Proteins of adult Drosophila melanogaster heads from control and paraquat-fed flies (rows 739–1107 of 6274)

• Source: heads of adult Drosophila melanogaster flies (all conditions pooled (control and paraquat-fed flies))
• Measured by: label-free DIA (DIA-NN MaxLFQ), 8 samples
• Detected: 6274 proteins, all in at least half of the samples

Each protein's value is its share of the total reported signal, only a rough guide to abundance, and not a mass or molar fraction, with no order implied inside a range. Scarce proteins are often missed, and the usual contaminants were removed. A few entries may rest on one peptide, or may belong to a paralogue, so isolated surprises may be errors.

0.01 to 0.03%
Gene name	Accession	Protein name
26-29-p	Q9V3U6	26-29kD-proteinase
Ac76E	Q9VW60	Adenylate cyclase type 2
Acox1	Q7KML2	Acyl-coenzyme A oxidase 1
Afg3l2	Q8T4G5	AFG3 like matrix AAA peptidase subunit 2, isoform A
Agpat3	D5AEK7	1-Acylglycerol-3-phosphate O-acyltransferase 3, isoform E
AhcyL1	Q9VZX9	Adenosylhomocysteinase-like 1
Ak3	Q9VGU6	GTP:AMP phosphotransferase, mitochondrial
ALiX	Q9VB05	ALG-2 interacting protein X
alphaCOP	Q9W0B8	Coatomer subunit alpha
AMPdeam	X2JEY5	AMP deaminase
Ank	Q0KIE7	Ankyrin, isoform B
anon-69Ag	Q9VTX1	FI19811p1
anon-WO0172774.138	Q9VSC5	GM09977p
AnxB10	P22465	Annexin B10
AnxB11	Q9VXG4	Annexin B11
AOX3	Q9VF51	Aldehyde oxidase 3, isoform A
Arc42	Q9VDT1	Short-chain specific acyl-CoA dehydrogenase, mitochondrial
Argl	Q9VLG9	Argininosuccinate lyase, isoform B
Arl8	Q9VHV5	ADP-ribosylation factor-like protein 8
Arp3	P32392	Actin-related protein 3
Arpc1	O97182	Actin-related protein 2/3 complex subunit
AsnRS	Q9V434	Asparagine--tRNA ligase
AsnS	Q7KTW9	Asparagine synthetase [glutamine-hydrolyzing]
Atat	Q9VSY4	Alpha-tubulin N-acetyltransferase 1
atl	Q9VC57	Atlastin
Atox1	M9PD88	Antioxidant 1 copper chaperone, isoform B
bbg	Q9VUE8	Big bang, isoform C
BcDNA:RE30174	Q9VZZ6	CG16985 protein
BcDNA:RE63412	Q8SYG3	E2 ubiquitin-conjugating enzyme
BcDNA:RH09070	Q9W4U2	RH09070p
bcn92	O46098	LYR motif-containing protein 4 homolog
BEST:CK00496	Q9VRP2	Uncharacterized protein, isoform A
beta'COP	O62621	Coatomer subunit beta'
betaCOP	P45437	Coatomer subunit beta
bor	Q9VEX6	ATPase family AAA domain-containing protein 3A homolog
bsk	P92208	Stress-activated protein kinase JNK
bumpel	Q9VGP3	Brother of rumpel
BVR	Q9VH72	TA01656p1
BVRA	M9PE54	Trans-1,2-dihydrobenzene-1,2-diol dehydrogenase
Cadps	Q9NHE5	Calcium-dependent secretion activator
CAHbeta	Q9VHJ5	Carbonic anhydrase
CASK	Q24210	Peripheral plasma membrane protein CASK
Cbp53E	P41044	Calbindin-32
Ccp84Ag	O97064	Ccp84Ag
CCT1	P12613	T-complex protein 1 subunit alpha
CCT2	Q9W392	CCT-beta
CCT3	P48605	T-complex protein 1 subunit gamma
CCT5	Q7KKI0	CCT-epsilon
CCT6	Q9VXQ5	Chaperonin containing TCP1 subunit 6
CCT8	Q7K3J0	CCT-theta
cd	Q9VCW2	Cardinal
Cdep	A8JQT5	Moesin/ezrin/radixin homolog 1
cdm	Q9VEC5	Importin-13
CG11005	Q8SX57	LD44221p
CG117799	Q9VDZ7	Mitochondrial import inner membrane translocase subunit TIM44
CG13256	Q9VPA1	GH12701p
CG1354	Q8SWU7	Obg-like ATPase 1
CG2159	Q8I941	GH16843p
CG2640	Q9VI66	GH28833p
CG31063	Q9VB64	Uridine diphosphate glucose pyrophosphatase NUDT14
CG3364	Q7K332	GH17623p
CG5364	Q76NQ0	Dolichyl-diphosphooligosaccharide--protein glycosyltransferase subunit 1
CG7639	Q9V784	SAM50-like protein CG7639
CG8399	Q8MSU3	Putative ferric-chelate reductase 1 homolog
CG8891	Q9VMW7	Inosine triphosphate pyrophosphatase
CG9231	Q9VW12	UPF0389 protein CG9231
CG9338	Q9VIH9	UPAR/Ly6 domain-containing protein CG9338
CG9776	Q9V468	Zinc finger matrin-type protein CG9776
CkIalpha	P54367	Casein kinase I isoform alpha
CkIIbeta	P08182	Casein kinase II subunit beta
CLIP-190	Q9VJE5	Restin homolog
Cont	Q9VN14	Contactin
coro	A0A0B4KEJ7	Coronin
cPges	Q9VH95	Cytosolic Prostaglandin E synthase
Cpr47Ea	A1Z8H1	Cuticular protein 47Ea
Cpr51A	Q7JZW0	Cuticular protein 51A
Cpr62Bb	Q9W078	Cuticular protein 62Bb, isoform A
Cpr64Aa	Q9VZG2	Cuticular protein 64Aa
Cpr66D	Q9VSN3	Cuticular protein 66D
Cpr67B	Q9VSY0	Cuticular protein 67B
Cpr73D	Q9VVC3	Cuticular protein 73D, isoform B
CRAT	Q9VI16	Carnitine O-Acetyl-Transferase, isoform A
CT19169	Q961R9	GH09241p
CT34439	Q9VN71	Juvenile hormone binding protein 3, isoform A
CtsF	Q9VN93	Cathepsin F
cv-d	Q9VF24	Crossveinless d
Cyp6g1	Q9V674	Cytochrome P450 6g1
Cyt-b5-r	P19967	Cytochrome b5-related protein
Dhc64C	P37276	Dynein heavy chain, cytoplasmic
Dmel\CG10132	Q9VIU8	GH25853p
Dmel\CG11550	Q9V9V4	CRAL-TRIO domain-containing protein
Dmel\CG11594	Q9VZJ8	FGGY carbohydrate kinase domain-containing protein
Dmel\CG11811	Q9VTB3	Guanylate kinase
Dmel\CG11980	Q8INP9	RE51612p
Dmel\CG1213	Q7JVN6	GH17672p
Dmel\CG12814	A0A0B4KFK4	Uncharacterized protein, isoform E
Dmel\CG13743	Q8MRD1	Putative sodium-coupled neutral amino acid transporter 11
Dmel\CG13833	Q9VCS2	Short-chain dehydrogenase/reductase 3
Dmel\CG13907	Q9W0L6	GH22266p
Dmel\CG15211	Q9VZ71	RE01453p
Dmel\CG1532	Q9VRD4	Glyoxalase domain-containing protein 4
Dmel\CG17121	Q9VCR9	RH48101p
Dmel\CG17919	Q9VI09	GH14494p
Dmel\CG2233	Q9W3L4	GH20802p
Dmel\CG30069	A1Z9M5	SAXO downstream of blistered
Dmel\CG30122	E1JGL8	Uncharacterized protein, isoform C
Dmel\CG31140	A0A0B4KHZ4	Diacylglycerol kinase
Dmel\CG31195	Q8IN49	MIP05539p
Dmel\CG31548	Q8IPP8	Ketoreductase domain-containing protein
Dmel\CG31676	Q9VII5	Protein quiver
Dmel\CG3420	Q8SYQ8	RE40412p
Dmel\CG4115	Q9VGA3	LD12305p
Dmel\CG43691	A0A0B4LGD0	Uncharacterized protein, isoform C
Dmel\CG4390	Q7KSB5	S-formylglutathione hydrolase
Dmel\CG4467	Q0KI25	Uncharacterized protein, isoform B
Dmel\CG4842	Q9VV47	Fat body protein 2
Dmel\CG5023	Q9I7J0	GH21596p
Dmel\CG5044	Q86BP1	3-hydroxyisobutyryl-CoA hydrolase, mitochondrial
Dmel\CG5554	A0A0B4LHC9	Thioredoxin-related transmembrane protein 1
Dmel\CG5597	Q9W1H6	GH04238p
Dmel\CG5653	Q9VSR8	Amino_oxidase domain-containing protein
Dmel\CG5787	Q9VK59	LD23647p
Dmel\CG6178	Q9VCC6	Luciferin 4-monooxygenase
Dmel\CG6218	Q9VF86	GlcNAc kinase
Dmel\CG6415	Q9VKR4	Aminomethyltransferase
Dmel\CG6465	Q9I7K3	N-acyl-L-amino-acid amidohydrolase
Dmel\CG6908	Q9VGJ6	Uncharacterized protein, isoform A
Dmel\CG7322	Q9VWP2	RH57257p
Dmel\CG8192	A1ZA23	FI18007p1
Dmel\CG8507	Q9VH64	LD29322p
Dmel\CG8547	Q0E980	Uncharacterized protein, isoform C
Dmel\CG8993	Q9W022	GEO01508p1
Dmel\CG9360	Q9VYU9	RH17287p
Dmel\CG9812	Q9W1Q4	Uncharacterized protein, isoform D
Dmel\CG9953	Q9VS02	Serine protease K12H4.7
DppIII	Q9VHR8	Dipeptidyl peptidase 3
Drp1	Q9VQE0	Dynamin-1-like protein
Eb1	A1Z6P3	Eb1, isoform F
eEF1beta	O96827	Probable elongation factor 1-beta
eEF1delta	Q9VL18	Probable elongation factor 1-delta
eff	P25867	Ubiquitin-conjugating enzyme E2-17 kDa
EG:22E5.5	Q960D4	SD06560p
EG:BACR7A4.14	Q9U1L2	EG:BACR7A4.14 protein
eIF2alpha	P41374	Eukaryotic translation initiation factor 2 subunit 1
eIF3b	Q0E940	Eukaryotic translation initiation factor 3 subunit B
eIF3h	Q9U9Q4	Eukaryotic translation initiation factor 3 subunit H
eIF3i	O02195	Eukaryotic translation initiation factor 3 subunit I
Eip55E	Q7JXZ2	Gamma-cystathionase
EloC	Q7JWD6	Elongin-C
endos	Q9VUB8	Endosulfine, isoform A
EP(3)3622	Q9VU13	LD45603p
euc	A0A0B4K7H3	Eucalyptus, isoform B
Fas2	P34082	Fasciclin-2
Fas3	P15278	Fasciclin-3
fbp	A0A0U1RVK6	Fructose-bisphosphatase
Fib	Q9W1V3	rRNA 2'-O-methyltransferase fibrillarin
Fim	Q8IQZ7	FI19014p1
Fitm2	Q9VRJ2	Acyl-coenzyme A diphosphatase FITM2
Fkbp59	Q9VL78	FK506-binding protein 59
fra	A1Z920	FI24025p1
fray	A0A126GUV7	Non-specific serine/threonine protein kinase
Frq1	P37236	Frequenin-1
G6pd	P12646	Glucose-6-phosphate 1-dehydrogenase
Gale	Q9W0P5	UDP-glucose 4-epimerase
gammaCOP	Q8I0G5	Coatomer subunit gamma
Gart	P00967	Trifunctional purine biosynthetic protein adenosine-3
Gclm	Q9VCW6	GCS light chain
GCS2alpha	Q7KMM4	Glucosidase II subunit alpha
gish	A0A0B4KHL4	Gilgamesh, isoform L
Glo1	A1Z6X6	Glyoxalase I
Glut1	Q8IRI6	Glucose transporter type 1
GlyRS	Q9VUK8	Glycine--tRNA ligase
Golgin245	Q9W1R3	Golgin-245
Gp93	Q9VAY2	Heat shock protein 83
grsm	A0A0C4FEI8	Granny smith, isoform F
Grx1	Q9VVT6	Glutaredoxin-2, mitochondrial
Gs1l	Q94529	Probable pseudouridine-5'-phosphatase
Gss2	Q86B44	Glutathione synthetase
GstE13	Q7JVI6	Glutathione S transferase E13, isoform A
GstE3	A1ZB68	FI01423p
GstO3	Q9VSL2	Glutathione S transferase O3
Gycalpha99B	Q07093	Head-specific guanylate cyclase
Hex-C	Q7JYW9	Phosphotransferase
Hexo2	Q9W3C4	Beta-N-acetylhexosaminidase
HINT1	Q8STA5	Histidine triad nucleotide binding protein 1, isoform A
HisT	Q7K1D7	Choline/ethanolamine transporter FLVCR1
HnRNP-K	A1ZBW0	Heterogeneous nuclear ribonucleoprotein K, isoform C
Hpd	Q9VPF3	4-hydroxyphenylpyruvate dioxygenase
Hrb98DE	P07909	Heterogeneous nuclear ribonucleoprotein A1
Hsp26	P02517	Heat shock protein 26
IA-2	Q9VPV8	IA-2 protein tyrosine phosphatase, isoform C
Idgf2	Q9V3D4	Chitinase-like protein Idgf2
ImpL2	Q09024	Neural/ectodermal development factor IMP-L2
Jabba	B7YZK5	Jabba, isoform C
Jhedup	A1ZA97	Carboxylic ester hydrolase
kairos	Q9VWW2	GH13094p
Kap-alpha3	Q9V455	Importin subunit alpha
Khc	P17210	Kinesin heavy chain
Kr-h2	Q9V447	Krueppel homolog 2
Kyat	Q8SXC2	FI04487p
l(2)01289	E1JGY6	Lethal (2) 01289, isoform F
l(2)34Fc	Q9V3Y3	Defense protein l(2)34Fc
l(2)gl	P08111	Lethal(2) giant larvae protein
LanB1	P11046	Laminin subunit beta-1
LanB2	P15215	Laminin subunit gamma-1
lark	Q94901	RNA-binding protein lark
Lasp	Q8I7C3	LIM and SH3 domain protein Lasp
Letm1	P91927	Mitochondrial proton/calcium exchanger protein
LManII	Q8IPB7	Alpha-mannosidase
Lon	Q7KUT2	Lon protease homolog, mitochondrial
lwr	Q7KNM2	Dorsal interacting protein 4
Map205	P23226	205 kDa microtubule-associated protein
Marc	A1Z803	FI02892p
Mcr	Q9VLT3	LD23292p
me31B	P23128	ATP-dependent RNA helicase me31b
MED14	Q9W0P8	Mediator of RNA polymerase II transcription subunit 14
MED16	Q9W278	Mediator of RNA polymerase II transcription subunit 16
mfas	Q86B94	FI19380p1
Mgtor	A1Z8P9	Nucleoprotein TPR
Mipp1	Q9VV72	Multiple inositol polyphosphate phosphatase 1
mmd	X2JE21	Mind-meld, isoform J
Mo25	P91891	Protein Mo25
Mp20	P14318	Muscle-specific protein 20
Msp300	M9MRJ4	Muscle-specific protein 300 kDa, isoform G
mt:Cyt-b	P18935	Cytochrome b
mtd	A0A0B4K620	Mustard, isoform V
NaPi-III	Q9VTG0	Phosphate transporter
Ncc69	M9PI37	Sodium chloride cotransporter 69, isoform E
ND-13A	Q9VMU0	NADH dehydrogenase [ubiquinone] iron-sulfur protein 6, mitochondrial
Ndae1	Q8IPI3	Anion exchange protein
Ndf	Q8T079	Cytokine-like nuclear factor N-PAC
Nepl11	Q9VN01	GH23891p
NimB2	Q7KTA1	HL01444p
nonA	Q04047	Protein no-on-transient A
Nplp2	Q9VU58	Neuropeptide-like 2
Nrx-IV	Q94887	Neurexin-4
Nsf2	P54351	Vesicle-fusing ATPase 2
Nt5c	A1Z7V9	FI20020p1
Ntf-2	Q9VRD6	NTF2-related export protein
Obp19d	P54192	General odorant-binding protein 19d
Obp99c	Q9VAI9	GEO07291p1
Obsc	A8DYP0	Protein Obscurin
Opa1	A1Z9N0	Dynamin-like 120 kDa protein, form S1
Ost48	Q24319	Dolichyl-diphosphooligosaccharide--protein glycosyltransferase 48 kDa subunit
OstDelta	Q7K110	Dolichyl-diphosphooligosaccharide--protein glycosyltransferase subunit 2
osy	Q86P18	Oskyddad, isoform A
otk	Q6AWJ9	Tyrosine-protein kinase-like otk
OtopLc	B7Z0W9	Proton channel OtopLc
p47	Q7K3Z3	NSFL1 cofactor p47
P5cr	Q9V3F8	Pyrroline-5-carboxylate reductase
par-1	A1ZBL9	Non-specific serine/threonine protein kinase
path	Q9VT04	Proton-coupled amino acid transporter-like protein pathetic
Patj	Q9NB04	Patj homolog
pdgy	Q9VXZ8	Luciferin 4-monooxygenase
pepCG10602	Q9VJ39	Leukotriene A(4) hydrolase
Pfas	P35421	Phosphoribosylformylglycinamidine synthase
Pisd	Q9VCE0	Phosphatidylserine decarboxylase proenzyme, mitochondrial
Pkc53E	P05130	Protein kinase C, brain isozyme
Plc21C	P25455	1-phosphatidylinositol 4,5-bisphosphate phosphodiesterase classes I and II
Pld3	Q9VIF2	GM01519p
Pmi	Q8IQ56	Transmembrane protein 11 homolog, mitochondrial
pnut	P40797	Protein peanut
Pp2B-14D	Q27889	Serine/threonine-protein phosphatase 2B catalytic subunit 2
Ppcs	E2QD26	Phosphopantothenoylcysteine synthetase, isoform C
Prat	Q27601	Amidophosphoribosyltransferase
PRL-1	O61722	PRL-1 phosphatase
Prosbeta5	Q7K148	Proteasome subunit beta
Prosbeta6	P40304	Proteasome subunit beta type-1
Prosbeta7	Q9VNA5	Proteasome subunit beta type-4
ps	A0A0B4KGY6	RNA-binding protein Pasilla
Rab10	O15971	LD39986p
Ras64B	P04388	Ras-like protein 2
Rbcn-3A	Q9W425	Rabconnectin-3A
Rbcn-3B	Q9W543	Rabconnectin-3B, isoform A
Rbp1	Q02427	RNA-binding protein 1
rdgC	P40421	Serine/threonine-protein phosphatase rdgC
Ref1	Q9V3E7	LD24793p
Rh5	P91657	Opsin Rh5
Rh6	O01668	Opsin Rh6
rhea	Q9VSL8	Rhea, isoform B
Rheb	Q9VND8	GTP-binding protein Rheb homolog
RhoL	Q24192	Ras-like GTP-binding protein RhoL
rl	P40417	Mitogen-activated protein kinase ERK-A
Rm62	P19109	ATP-dependent RNA helicase p62
RpL19	P36241	Large ribosomal subunit protein eL19
RpL32	P04359	Large ribosomal subunit protein eL32
RpL35	Q9W499	60S ribosomal protein L35
RpL36	P49630	Large ribosomal subunit protein eL36
RpL37-1	Q9VXX8	Large ribosomal subunit protein eL37A
Rpn12	Q9V436	26S proteasome non-ATPase regulatory subunit 8
Rpn2	Q9V3P6	26S proteasome non-ATPase regulatory subunit 1
Rpn5	Q9V3Z4	GH11341p
Rpn6	Q7KLV9	26S proteasome non-ATPase regulatory subunit 11
Rpn9	Q7KMP8	26S proteasome non-ATPase regulatory subunit 13
RpS11	Q0E9B6	Small ribosomal subunit protein uS17
RpS24	Q9W229	40S ribosomal protein S24
RpS29	Q9VH69	Small ribosomal subunit protein uS14
Rpt2	P48601	26S proteasome regulatory subunit 4
Rpt3	Q9V405	26S proteasome regulatory complex subunit p48A
Rpt5	Q9V3V6	26S proteasome regulatory complex subunit p50
Rsf1	Q24491	RNA-binding protein Rsf1
rump	Q9VHC7	FI21236p1
RyR	Q24498	Ryanodine receptor
S6k	Q94533	Ribosomal protein S6 kinase
Sams	P40320	S-adenosylmethionine synthase
santa-maria	Q9VM10	Scavenger receptor acting in neural tissue and majority of rhodopsin is absent, isoform A
Sc2	Q9VZL3	Very-long-chain enoyl-CoA reductase
SC35	Q9V3T8	LD32469p
Scp1	Q8MSI2	GH15296p
ScsbetaG	Q9V470	Succinate--CoA ligase
Sec23	A0A0B4K5Z8	Protein transport protein SEC23
SH3PX1	Q9NCC3	Sorting nexin
shrb	Q8T0Q4	Charged multivesicular body protein 4
shv	Q9VPQ2	DnaJ homolog shv
sif	P91621	Protein still life, isoform SIF type 1
SmB	Q05856	Small nuclear ribonucleoprotein-associated protein B
SmD2	Q9VI10	Probable small nuclear ribonucleoprotein Sm D2
smid	Q9VS62	Smallminded, isoform A
Sms	X2JGL7	Spermine synthase, isoform D
sn	Q24524	Protein singed
Snap24	Q9VH76	Synaptosomal-associated protein
SNF4Agamma	Q9VDD2	LD22662p
Snoo	Q00G30	Sno oncogene, isoform B
snu	Q9VAU1	Snustorr, isoform A
SP170	Q9VT23	Peptidase S1 domain-containing protein
Spase25	Q9VYY2	Signal peptidase complex subunit 2
SPE	Q9VCJ8	Spaetzle-processing enzyme
Sph35	Q9VL01	Phenoloxidase-activating factor 2
spidey	Q9W3N1	RH59310p
Sply	Q9V7Y2	Sphingosine-1-phosphate lyase
Spn	M9NFI9	Spinophilin, isoform J
Spn43Ab	A1Z6V5	FI01422p
Srlp	Q9VG69	LP03547p
Srp72	Q9VDK7	Signal recognition particle subunit SRP72
Stip1	Q9VPN5	Stress-induced-phosphoprotein 1
stol	X2J9Z3	Stolid, isoform H
Surf4	O18405	Surfeit locus protein 4 homolog
Synj	Q5U0V7	Phosphoinositide 5-phosphatase
TFAM	Q86BR8	Mitochondrial transcription factor A, isoform B
Tg	Q9VLU2	protein-glutamine gamma-glutamyltransferase
ThrRS	Q9VKB0	Threonyl-tRNA synthetase
Tina-1	Q9W0Y1	Troponin C-akin-1 protein
to	Q9VBV3	Protein takeout
Tom40	Q9U4L6	Mitochondrial import receptor subunit TOM40 homolog 1
TpnC25D	Q9VMT2	GEO07854p1
TppII	Q9V6K1	Tripeptidyl-peptidase 2
Tret1	A1Z8N1	Trehalose transporter 1
Tsf2	Q9VTZ5	Transferrin 2
twr	O97066	Signal peptidase complex catalytic subunit SEC11
tzn	Q8IPU3	Tenzing norgay, isoform C
Ugt36E1	Q9VJ45	UDP-glucuronosyltransferase
Uqcc1	Q9VRZ7	Ubiquinol-cytochrome c reductase complex assembly factor 1
Usp14	Q9VKZ8	Ubiquitin carboxyl-terminal hydrolase
uzip	P10379	Protein unzipped
Vajk4	Q7K0W4	LD27203p
vari	Q7KT16	FI17352p1
VGAT	A1Z9M6	Vesicular GABA transporter
VGlut2	Q7K2N3	Sialin
VhaAC39-1	Q9W4P5	V-type proton ATPase subunit d 1
VhaM9.7-a	Q9VZE9	V-type proton ATPase subunit
vig	Q9V426	LD07162p
Vps4	Q9Y162	Vesicle-fusing ATPase
Wdfy2	Q9VKW1	LD41958p
wuho	Q9W415	tRNA (guanine-N(7)-)-methyltransferase non-catalytic subunit wuho
Ykt6	Q9W3M8	LD34211p
yps	Q95RE4	LD37574p
zip	Q99323	Myosin heavy chain, non-muscle
zormin	M9PBJ1	Zormin, isoform J
zyd	Q5LJX8	Zydeco, isoform F